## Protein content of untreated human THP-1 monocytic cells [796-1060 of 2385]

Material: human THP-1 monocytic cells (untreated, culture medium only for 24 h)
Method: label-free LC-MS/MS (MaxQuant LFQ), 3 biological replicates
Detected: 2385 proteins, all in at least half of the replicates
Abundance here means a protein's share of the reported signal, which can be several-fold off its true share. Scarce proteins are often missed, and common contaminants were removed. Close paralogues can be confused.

| Gene name | Protein id | Description | Abundance (ppm) | Detected in |
| --- | --- | --- | --- | --- |
| SRP68 | Q9UHB9 | Signal recognition particle subunit SRP68 | 170 | 3/3 |
| NDUFB10 | O96000 | NADH dehydrogenase [ubiquinone] 1 beta subcomplex subunit 10 | 170 | 3/3 |
| UBA2 | Q9UBT2 | SUMO-activating enzyme subunit 2 | 170 | 3/3 |
| PYM1 | Q9BRP8 | Partner of Y14 and mago | 170 | 3/3 |
| RPS17 | P08708 | Small ribosomal subunit protein eS17 | 170 | 3/3 |
| DNAJC7 | Q99615 | DnaJ homolog subfamily C member 7 | 170 | 3/3 |
| STOML2 | Q9UJZ1 | Stomatin-like protein 2, mitochondrial | 170 | 3/3 |
| PSMD3 | O43242 | 26S proteasome non-ATPase regulatory subunit 3 | 170 | 3/3 |
| BUB3 | O43684 | Mitotic checkpoint protein BUB3 | 170 | 3/3 |
| DDX42 | Q86XP3 | ATP-dependent RNA helicase DDX42 | 170 | 3/3 |
| CLEC11A | Q9Y240 | C-type lectin domain family 11 member A | 170 | 3/3 |
| TFRC | P02786 | Transferrin receptor protein 1 | 170 | 3/3 |
| ANP32E | Q9BTT0 | Acidic leucine-rich nuclear phosphoprotein 32 family member E | 170 | 3/3 |
| GBE1 | Q04446 | 1,4-alpha-glucan-branching enzyme | 170 | 3/3 |
| PRPF40A | O75400 | Pre-mRNA-processing factor 40 homolog A | 170 | 3/3 |
| SYK | P43405 | Tyrosine-protein kinase SYK | 170 | 3/3 |
| ACADVL | P49748 | Very long-chain specific acyl-CoA dehydrogenase, mitochondrial | 170 | 3/3 |
| FUBP3 | Q96I24 | Far upstream element-binding protein 3 | 170 | 3/3 |
| LARP1 | Q6PKG0 | La-related protein 1 | 170 | 3/3 |
| SMC2 | O95347 | Structural maintenance of chromosomes protein 2 | 170 | 3/3 |
| TCEA1 | P23193 | Transcription elongation factor A protein 1 | 170 | 3/3 |
| AGPS | O00116 | Alkyldihydroxyacetonephosphate synthase, peroxisomal | 170 | 3/3 |
| RNASEH2B | Q5TBB1 | Ribonuclease H2 subunit B | 170 | 3/3 |
| NOP56 | O00567 | Nucleolar protein 56 | 170 | 3/3 |
| AARS2 | Q5JTZ9 | Alanine--tRNA ligase, mitochondrial | 170 | 3/3 |
| EIF3L | Q9Y262 | Eukaryotic translation initiation factor 3 subunit L | 170 | 3/3 |
| TXNDC5 | Q8NBS9 | Thioredoxin domain-containing protein 5 | 170 | 3/3 |
| SRSF10 | O75494 | Serine/arginine-rich splicing factor 10 | 170 | 3/3 |
| UBE2K | P61086 | Ubiquitin-conjugating enzyme E2 K | 170 | 3/3 |
| EIF4G2 | P78344 | Eukaryotic translation initiation factor 4 gamma 2 | 170 | 3/3 |
| SEPTIN11 | Q9NVA2 | Septin-11 | 170 | 3/3 |
| RPL14 | P50914 | Large ribosomal subunit protein eL14 | 170 | 3/3 |
| ITGAL | P20701 | Integrin alpha-L | 170 | 3/3 |
| SDCBP | O00560 | Syntenin-1 | 170 | 3/3 |
| HLA-C | P10321 | HLA class I histocompatibility antigen, C alpha chain | 170 | 3/3 |
| ADSL | P30566 | Adenylosuccinate lyase | 170 | 3/3 |
| ZC3HAV1 | Q7Z2W4 | Zinc finger CCCH-type antiviral protein 1 | 170 | 3/3 |
| GAA | P10253 | Lysosomal alpha-glucosidase | 160 | 3/3 |
| SH3KBP1 | Q96B97 | SH3 domain-containing kinase-binding protein 1 | 160 | 3/3 |
| DDX6 | P26196 | Probable ATP-dependent RNA helicase DDX6 | 160 | 3/3 |
| NSUN2 | Q08J23 | RNA cytosine C(5)-methyltransferase NSUN2 | 160 | 3/3 |
| STXBP2 | Q15833 | Syntaxin-binding protein 2 | 160 | 3/3 |
| APEH | P13798 | Acylamino-acid-releasing enzyme | 160 | 3/3 |
| ARHGAP4 | P98171 | Rho GTPase-activating protein 4 | 160 | 3/3 |
| RTCB | Q9Y3I0 | RNA-splicing ligase RtcB homolog | 160 | 3/3 |
| PSMC3 | P17980 | 26S proteasome regulatory subunit 6A | 160 | 3/3 |
| EIF4A2 | Q14240 | Eukaryotic initiation factor 4A-II | 160 | 3/3 |
| TARDBP | Q13148 | TAR DNA-binding protein 43 | 160 | 3/3 |
| PSMB10 | P40306 | Proteasome subunit beta type-10 | 160 | 3/3 |
| SON | P18583 | Protein SON | 160 | 3/3 |
| NCSTN | Q92542 | Nicastrin | 160 | 3/3 |
| POLDIP3 | Q9BY77 | Polymerase delta-interacting protein 3 | 160 | 3/3 |
| PSMD4 | P55036 | 26S proteasome non-ATPase regulatory subunit 4 | 160 | 3/3 |
| SCAMP2 | O15127 | Secretory carrier-associated membrane protein 2 | 160 | 3/3 |
| RBM25 | P49756 | RNA-binding protein 25 | 160 | 3/3 |
| ME2 | P23368 | NAD-dependent malic enzyme, mitochondrial | 160 | 3/3 |
| SDHA | P31040 | Succinate dehydrogenase [ubiquinone] flavoprotein subunit, mitochondrial | 160 | 3/3 |
| IMPA1 | P29218 | Inositol monophosphatase 1 | 160 | 3/3 |
| PRPF3 | O43395 | U4/U6 small nuclear ribonucleoprotein Prp3 | 160 | 3/3 |
| EIF3I | Q13347 | Eukaryotic translation initiation factor 3 subunit I | 160 | 3/3 |
| BAG6 | P46379 | Large proline-rich protein BAG6 | 160 | 3/3 |
| RSL1D1 | O76021 | Ribosomal L1 domain-containing protein 1 | 150 | 3/3 |
| DDX19A | Q9NUU7 | ATP-dependent RNA helicase DDX19A | 150 | 3/3 |
| SMC3 | Q9UQE7 | Structural maintenance of chromosomes protein 3 | 150 | 3/3 |
| FLII | Q13045 | Protein flightless-1 homolog | 150 | 3/3 |
| CDK1 | P06493 | Cyclin-dependent kinase 1 | 150 | 3/3 |
| AKR1A1 | P14550 | Aldo-keto reductase family 1 member A1 | 150 | 3/3 |
| FIP1L1 | Q6UN15 | Pre-mRNA 3'-end-processing factor FIP1 | 150 | 3/3 |
| PTPN7 | P35236 | Tyrosine-protein phosphatase non-receptor type 7 | 150 | 3/3 |
| PFDN1 | O60925 | Prefoldin subunit 1 | 150 | 3/3 |
| SRP72 | O76094 | Signal recognition particle subunit SRP72 | 150 | 3/3 |
| VAV1 | P15498 | Proto-oncogene vav | 150 | 3/3 |
| PKN1 | Q16512 | Serine/threonine-protein kinase N1 | 150 | 3/3 |
| NAA15 | Q9BXJ9 | N-alpha-acetyltransferase 15, NatA auxiliary subunit | 150 | 3/3 |
| PSMD8 | P48556 | 26S proteasome non-ATPase regulatory subunit 8 | 150 | 3/3 |
| PSMB2 | P49721 | Proteasome subunit beta type-2 | 150 | 3/3 |
| TOP2B | Q02880 | DNA topoisomerase 2-beta | 150 | 3/3 |
| SEC31A | O94979 | Protein transport protein Sec31A | 150 | 3/3 |
| CNOT1 | A5YKK6 | CCR4-NOT transcription complex subunit 1 | 150 | 3/3 |
| PTPRF | P10586 | Receptor-type tyrosine-protein phosphatase F | 150 | 3/3 |
| UBE2M | P61081 | NEDD8-conjugating enzyme Ubc12 | 150 | 3/3 |
| PRKAR2A | P13861 | cAMP-dependent protein kinase type II-alpha regulatory subunit | 150 | 3/3 |
| H1-0 | P07305 | Histone H1.0 | 150 | 3/3 |
| PFKL | P17858 | ATP-dependent 6-phosphofructokinase, liver type | 150 | 3/3 |
| RAB3GAP2 | Q9H2M9 | Rab3 GTPase-activating protein non-catalytic subunit | 150 | 3/3 |
| SRPRB | Q9Y5M8 | Signal recognition particle receptor subunit beta | 150 | 3/3 |
| HEBP2 | Q9Y5Z4 | Heme-binding protein 2 | 150 | 3/3 |
| HADH | Q16836 | Hydroxyacyl-coenzyme A dehydrogenase, mitochondrial | 150 | 3/3 |
| STK10 | O94804 | Serine/threonine-protein kinase 10 | 150 | 3/3 |
| RPL21 | P46778 | Large ribosomal subunit protein eL21 | 150 | 3/3 |
| COPE | O14579 | Coatomer subunit epsilon | 150 | 3/3 |
| DAZAP1 | Q96EP5 | DAZ-associated protein 1 | 150 | 3/3 |
| USP10 | Q14694 | Ubiquitin carboxyl-terminal hydrolase 10 | 150 | 3/3 |
| WIPF1 | O43516 | WAS/WASL-interacting protein family member 1 | 140 | 3/3 |
| XPO1 | O14980 | Exportin-1 | 140 | 3/3 |
| SMARCA2 | P51531 | SWI/SNF-related matrix-associated actin-dependent regulator of chromatin subfamily A member 2 | 140 | 3/3 |
| UBQLN1 | Q9UMX0 | Ubiquilin-1 | 140 | 3/3 |
| TTC1 | Q99614 | Tetratricopeptide repeat protein 1 | 140 | 3/3 |
| BZW2 | Q9Y6E2 | eIF5-mimic protein 1 | 140 | 3/3 |
| CNDP2 | Q96KP4 | Cytosolic non-specific dipeptidase | 140 | 3/3 |
| FAF1 | Q9UNN5 | FAS-associated factor 1 | 140 | 3/3 |
| NAXE | Q8NCW5 | NAD(P)H-hydrate epimerase | 140 | 3/3 |
| SORD | Q00796 | Sorbitol dehydrogenase | 140 | 3/3 |
| HSPA1L | P34931 | Heat shock 70 kDa protein 1-like | 140 | 2/3 |
| SFXN1 | Q9H9B4 | Sideroflexin-1 | 140 | 3/3 |
| LSM6 | P62312 | U6 snRNA-associated Sm-like protein LSm6 | 140 | 3/3 |
| LEMD2 | Q8NC56 | LEM domain-containing protein 2 | 140 | 3/3 |
| LSM3 | P62310 | U6 snRNA-associated Sm-like protein LSm3 | 140 | 3/3 |
| ATP5PB | P24539 | ATP synthase peripheral stalk subunit b, mitochondrial | 140 | 3/3 |
| PPP1R14B | Q96C90 | Protein phosphatase 1 regulatory subunit 14B | 140 | 3/3 |
| DNPH1 | O43598 | 5-hydroxymethyl-dUMP N-hydrolase | 140 | 3/3 |
| LAMTOR1 | Q6IAA8 | Ragulator complex protein LAMTOR1 | 140 | 3/3 |
| ZNF207 | O43670 | BUB3-interacting and GLEBS motif-containing protein ZNF207 | 140 | 3/3 |
| OXSR1 | O95747 | Serine/threonine-protein kinase OSR1 | 140 | 3/3 |
| SNU13 | P55769 | NHP2-like protein 1 | 140 | 3/3 |
| SNW1 | Q13573 | SNW domain-containing protein 1 | 140 | 3/3 |
| UBE2I | P63279 | SUMO-conjugating enzyme UBC9 | 140 | 3/3 |
| EIF3E | P60228 | Eukaryotic translation initiation factor 3 subunit E | 140 | 3/3 |
| OCIAD1 | Q9NX40 | OCIA domain-containing protein 1 | 140 | 3/3 |
| NHERF1 | O14745 | Na(+)/H(+) exchange regulatory cofactor NHE-RF1 | 140 | 3/3 |
| CAST | P20810 | Calpastatin | 140 | 3/3 |
| RPL18A | Q02543 | Large ribosomal subunit protein eL20 | 140 | 3/3 |
| DYNC1I2 | Q13409 | Cytoplasmic dynein 1 intermediate chain 2 | 140 | 3/3 |
| U2AF1 | Q01081 | Splicing factor U2AF 35 kDa subunit | 140 | 3/3 |
| TMEM109 | Q9BVC6 | Voltage-gated monoatomic cation channel TMEM109 | 140 | 3/3 |
| DOCK8 | Q8NF50 | Dedicator of cytokinesis protein 8 | 140 | 3/3 |
| CAPZA2 | P47755 | F-actin-capping protein subunit alpha-2 | 140 | 3/3 |
| HNRNPUL2 | Q1KMD3 | Heterogeneous nuclear ribonucleoprotein U-like protein 2 | 130 | 3/3 |
| FKBP3 | Q00688 | Peptidyl-prolyl cis-trans isomerase FKBP3 | 130 | 3/3 |
| ACBD3 | Q9H3P7 | Golgi resident protein GCP60 | 130 | 3/3 |
| RRBP1 | Q9P2E9 | Ribosome-binding protein 1 | 130 | 3/3 |
| AIFM1 | O95831 | Apoptosis-inducing factor 1, mitochondrial | 130 | 3/3 |
| AIF1 | P55008 | Allograft inflammatory factor 1 | 130 | 3/3 |
| PRPF6 | O94906 | Pre-mRNA-processing factor 6 | 130 | 3/3 |
| EIF6 | P56537 | Eukaryotic translation initiation factor 6 | 130 | 3/3 |
| LRPAP1 | P30533 | Alpha-2-macroglobulin receptor-associated protein | 130 | 3/3 |
| GART | P22102 | Trifunctional purine biosynthetic protein adenosine-3 | 130 | 3/3 |
| RNASEH2C | Q8TDP1 | Ribonuclease H2 subunit C | 130 | 3/3 |
| HMGB3 | O15347 | High mobility group protein B3 | 130 | 3/3 |
| LYN | P07948 | Tyrosine-protein kinase Lyn | 130 | 3/3 |
| TFG | Q92734 | Protein TFG | 130 | 3/3 |
| POLD1 | P28340 | DNA polymerase delta catalytic subunit | 130 | 3/3 |
| PDHB | P11177 | Pyruvate dehydrogenase E1 component subunit beta, mitochondrial | 130 | 3/3 |
| NDUFS1 | P28331 | NADH-ubiquinone oxidoreductase 75 kDa subunit, mitochondrial | 130 | 3/3 |
| HNRNPH3 | P31942 | Heterogeneous nuclear ribonucleoprotein H3 | 130 | 3/3 |
| LUC7L2/FMC1 | Q9Y383 | Putative RNA-binding protein Luc7-like 2 | 130 | 3/3 |
| RAVER1 | Q8IY67 | Ribonucleoprotein PTB-binding 1 | 130 | 3/3 |
| YTHDF2 | Q9Y5A9 | YTH domain-containing family protein 2 | 130 | 3/3 |
| FKBP1A | P62942 | Peptidyl-prolyl cis-trans isomerase FKBP1A | 130 | 2/3 |
| LGALS3 | P17931 | Galectin-3 | 130 | 3/3 |
| KCTD12 | Q96CX2 | BTB/POZ domain-containing protein KCTD12 | 130 | 3/3 |
| PRMT5 | O14744 | Protein arginine N-methyltransferase 5 | 130 | 3/3 |
| PDLIM5 | Q96HC4 | PDZ and LIM domain protein 5 | 130 | 3/3 |
| GSPT1 | P15170 | Eukaryotic peptide chain release factor GTP-binding subunit ERF3A | 130 | 3/3 |
| PDAP1 | Q13442 | 28 kDa heat- and acid-stable phosphoprotein | 130 | 3/3 |
| EIF3F | O00303 | Eukaryotic translation initiation factor 3 subunit F | 130 | 3/3 |
| GLOD4 | Q9HC38 | Glyoxalase domain-containing protein 4 | 130 | 3/3 |
| SRSF5 | Q13243 | Serine/arginine-rich splicing factor 5 | 130 | 3/3 |
| NUP133 | Q8WUM0 | Nuclear pore complex protein Nup133 | 130 | 3/3 |
| PPP6R1 | Q9UPN7 | Serine/threonine-protein phosphatase 6 regulatory subunit 1 | 120 | 3/3 |
| CSK | P41240 | Tyrosine-protein kinase CSK | 120 | 3/3 |
| UBXN1 | Q04323 | UBX domain-containing protein 1 | 120 | 3/3 |
| WAS | P42768 | Actin nucleation-promoting factor WAS | 120 | 3/3 |
| IPO5 | O00410 | Importin-5 | 120 | 3/3 |
| NMT1 | P30419 | Glycylpeptide N-tetradecanoyltransferase 1 | 120 | 3/3 |
| NOP58 | Q9Y2X3 | Nucleolar protein 58 | 120 | 3/3 |
| CHMP4B | Q9H444 | Charged multivesicular body protein 4b | 120 | 3/3 |
| SOD2 | P04179 | Superoxide dismutase [Mn], mitochondrial | 120 | 3/3 |
| GRPEL1 | Q9HAV7 | GrpE protein homolog 1, mitochondrial | 120 | 3/3 |
| UFM1 | P61960 | Ubiquitin-fold modifier 1 | 120 | 3/3 |
| NIT2 | Q9NQR4 | Omega-amidase NIT2 | 120 | 3/3 |
| SPC24 | Q8NBT2 | Kinetochore protein Spc24 | 120 | 3/3 |
| MAPK1 | P28482 | Mitogen-activated protein kinase 1 | 120 | 3/3 |
| NRDC | O43847 | Nardilysin | 120 | 3/3 |
| FKBP5 | Q13451 | Peptidyl-prolyl cis-trans isomerase FKBP5 | 120 | 3/3 |
| PCMT1 | P22061 | Protein-L-isoaspartate(D-aspartate) O-methyltransferase | 120 | 3/3 |
| QKI | Q96PU8 | KH domain-containing RNA-binding protein QKI | 120 | 3/3 |
| PITPNB | P48739 | Phosphatidylinositol transfer protein beta isoform | 120 | 3/3 |
| PCM1 | Q15154 | Pericentriolar material 1 protein | 120 | 3/3 |
| ELF1 | P32519 | ETS-related transcription factor Elf-1 | 120 | 3/3 |
| LUC7L3 | O95232 | Luc7-like protein 3 | 120 | 3/3 |
| DEK | P35659 | Protein DEK | 120 | 3/3 |
| RAB10 | P61026 | Ras-related protein Rab-10 | 120 | 3/3 |
| PGAM5 | Q96HS1 | Serine/threonine-protein phosphatase PGAM5, mitochondrial | 120 | 3/3 |
| ATP5F1C | P36542 | ATP synthase F(1) complex subunit gamma, mitochondrial | 120 | 3/3 |
| MAP2K2 | P36507 | Dual specificity mitogen-activated protein kinase kinase 2 | 120 | 3/3 |
| TXNRD1 | Q16881 | Thioredoxin reductase 1, cytoplasmic | 120 | 3/3 |
| UFL1 | O94874 | E3 UFM1-protein ligase 1 | 120 | 3/3 |
| MARS1 | P56192 | Methionine--tRNA ligase, cytoplasmic | 120 | 3/3 |
| CCAR1 | Q8IX12 | Cell division cycle and apoptosis regulator protein 1 | 120 | 3/3 |
| AKR1B1 | P15121 | Aldo-keto reductase family 1 member B1 | 120 | 3/3 |
| PSMD7 | P51665 | 26S proteasome non-ATPase regulatory subunit 7 | 120 | 3/3 |
| EIF4E | P06730 | Eukaryotic translation initiation factor 4E | 120 | 3/3 |
| RPS23 | P62266 | Small ribosomal subunit protein uS12 | 120 | 3/3 |
| CIRBP | Q14011 | Cold-inducible RNA-binding protein | 120 | 3/3 |
| PACSIN2 | Q9UNF0 | Protein kinase C and casein kinase substrate in neurons protein 2 | 120 | 3/3 |
| GATAD2A | Q86YP4 | Transcriptional repressor p66-alpha | 120 | 3/3 |
| PGRMC1 | O00264 | Membrane-associated progesterone receptor component 1 | 120 | 3/3 |
| CPT2 | P23786 | Carnitine O-palmitoyltransferase 2, mitochondrial | 120 | 3/3 |
| SELENOH | Q8IZQ5 | Selenoprotein H | 120 | 3/3 |
| UQCRB | P14927 | Cytochrome b-c1 complex subunit 7 | 120 | 3/3 |
| LPCAT2 | Q7L5N7 | Lysophosphatidylcholine acyltransferase 2 | 120 | 3/3 |
| CPSF6 | Q16630 | Cleavage and polyadenylation specificity factor subunit 6 | 120 | 3/3 |
| DLAT | P10515 | Dihydrolipoyllysine-residue acetyltransferase component of pyruvate dehydrogenase complex, mitochondrial | 120 | 3/3 |
| LSM8 | O95777 | U6 snRNA-associated Sm-like protein LSm8 | 120 | 3/3 |
| SEC61B | P60468 | Protein transport protein Sec61 subunit beta | 120 | 3/3 |
| TSN | Q15631 | Translin | 120 | 3/3 |
| SFXN3 | Q9BWM7 | Sideroflexin-3 | 120 | 3/3 |
| PLCG2 | P16885 | 1-phosphatidylinositol 4,5-bisphosphate phosphodiesterase gamma-2 | 120 | 3/3 |
| AP2A1 | O95782 | AP-2 complex subunit alpha-1 | 120 | 3/3 |
| TTLL12 | Q14166 | Tubulin--tyrosine ligase-like protein 12 | 120 | 3/3 |
| RAB6A/RAB6B | P20340 | Ras-related protein Rab-6A | 120 | 3/3 |
| NENF | Q9UMX5 | Neudesin | 120 | 3/3 |
| CKB | P12277 | Creatine kinase B-type | 120 | 3/3 |
| PTK2B | Q14289 | Protein-tyrosine kinase 2-beta | 120 | 3/3 |
| RUFY1 | Q96T51 | RUN and FYVE domain-containing protein 1 | 120 | 3/3 |
| SKP1 | P63208 | S-phase kinase-associated protein 1 | 120 | 3/3 |
| FARSA | Q9Y285 | Phenylalanine--tRNA ligase alpha subunit | 120 | 3/3 |
| DOCK2 | Q92608 | Dedicator of cytokinesis protein 2 | 120 | 3/3 |
| COPZ1 | P61923 | Coatomer subunit zeta-1 | 120 | 3/3 |
| SWAP70 | Q9UH65 | Switch-associated protein 70 | 120 | 3/3 |
| GFUS | Q13630 | GDP-L-fucose synthase | 120 | 3/3 |
| OPA1 | O60313 | Dynamin-like GTPase OPA1, mitochondrial | 120 | 3/3 |
| AFG3L2 | Q9Y4W6 | Mitochondrial inner membrane m-AAA protease component AFG3L2 | 110 | 3/3 |
| ECHS1 | P30084 | Enoyl-CoA hydratase, mitochondrial | 110 | 3/3 |
| PCNP | Q8WW12 | PEST proteolytic signal-containing nuclear protein | 110 | 3/3 |
| VTA1 | Q9NP79 | Vacuolar protein sorting-associated protein VTA1 homolog | 110 | 3/3 |
| SLC25A24 | Q6NUK1 | Mitochondrial adenyl nucleotide antiporter SLC25A24 | 110 | 3/3 |
| CBL | P22681 | E3 ubiquitin-protein ligase CBL | 110 | 3/3 |
| CRTAP | O75718 | Cartilage-associated protein | 110 | 3/3 |
| RCN1 | Q15293 | Reticulocalbin-1 | 110 | 3/3 |
| STK26 | Q9P289 | Serine/threonine-protein kinase 26 | 110 | 3/3 |
| MYDGF | Q969H8 | Myeloid-derived growth factor | 110 | 3/3 |
| SERPINB8 | P50452 | Serpin B8 | 110 | 3/3 |
| UCHL5 | Q9Y5K5 | Ubiquitin carboxyl-terminal hydrolase isozyme L5 | 110 | 3/3 |
| PGRMC2 | O15173 | Membrane-associated progesterone receptor component 2 | 110 | 3/3 |
| PPCS | Q9HAB8 | Phosphopantothenate--cysteine ligase | 110 | 2/3 |
| SNRPD1 | P62314 | Small nuclear ribonucleoprotein Sm D1 | 110 | 3/3 |
| ARHGEF6 | Q15052 | Rho guanine nucleotide exchange factor 6 | 110 | 3/3 |
| HGH1 | Q9BTY7 | Protein HGH1 homolog | 110 | 3/3 |
| BOP1 | Q14137 | Ribosome biogenesis protein BOP1 | 110 | 3/3 |
| SULT1A1/SULT1A2 | P50225 | Sulfotransferase 1A1 | 110 | 3/3 |
| PLD3 | Q8IV08 | 5'-3' exonuclease PLD3 | 110 | 3/3 |
| LETM1 | O95202 | Mitochondrial proton/calcium exchanger protein | 110 | 3/3 |
| STAT3 | P40763 | Signal transducer and activator of transcription 3 | 110 | 3/3 |
| USP5 | P45974 | Ubiquitin carboxyl-terminal hydrolase 5 | 110 | 3/3 |
| RPRD1B | Q9NQG5 | Regulation of nuclear pre-mRNA domain-containing protein 1B | 110 | 3/3 |
| AHSA1 | O95433 | Activator of 90 kDa heat shock protein ATPase homolog 1 | 110 | 3/3 |
| HLA-B | P01889 | HLA class I histocompatibility antigen, B alpha chain | 110 | 3/3 |
| SLC2A5 | P22732 | Solute carrier family 2, facilitated glucose transporter member 5 | 110 | 3/3 |
| IPO9 | Q96P70 | Importin-9 | 110 | 3/3 |
| NANS | Q9NR45 | N-acetylneuraminate-9-phosphate synthase | 110 | 3/3 |
| ACP1 | P24666 | Low molecular weight phosphotyrosine protein phosphatase | 110 | 3/3 |
| SEPTIN9 | Q9UHD8 | Septin-9 | 110 | 3/3 |
| CASP1 | P29466 | Caspase-1 | 110 | 3/3 |
| NUP50 | Q9UKX7 | Nuclear pore complex protein Nup50 | 110 | 3/3 |
| SAE1 | Q9UBE0 | SUMO-activating enzyme subunit 1 | 110 | 3/3 |
| GLS | O94925 | Glutaminase kidney isoform, mitochondrial | 110 | 3/3 |
| TMEM43 | Q9BTV4 | Transmembrane protein 43 | 110 | 3/3 |
| SMARCE1 | Q969G3 | SWI/SNF-related matrix-associated actin-dependent regulator of chromatin subfamily E member 1 | 110 | 3/3 |
| SRRM1 | Q8IYB3 | Serine/arginine repetitive matrix protein 1 | 110 | 3/3 |
| SSR1 | P43307 | Translocon-associated protein subunit alpha | 110 | 3/3 |
| GPD2 | P43304 | Glycerol-3-phosphate dehydrogenase, mitochondrial | 110 | 3/3 |
| POLR2B | P30876 | DNA-directed RNA polymerase II subunit RPB2 | 100 | 3/3 |
| PPP1R7 | Q15435 | Protein phosphatase 1 regulatory subunit 7 | 100 | 3/3 |